Title: Ribosomal RNA large subunit methyltransferase K/L (rlmL) in Yersinia pestis [Q7CHK7]

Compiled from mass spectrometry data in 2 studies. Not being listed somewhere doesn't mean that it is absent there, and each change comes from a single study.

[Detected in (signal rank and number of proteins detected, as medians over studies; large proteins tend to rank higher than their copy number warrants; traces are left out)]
* cultured cells  no. 470 of 1600 (1 study)
* flea proventriculus (Yersinia pestis with Xenopsylla cheopis)  no. 770 of 1300 (1 study)

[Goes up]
* Yersinia pestis KIM10+ grown in LB broth at 37 °C to mid-exponential phase | hdfR deletion vs wild type, grown at 37 °C | 1.7-fold (n=5)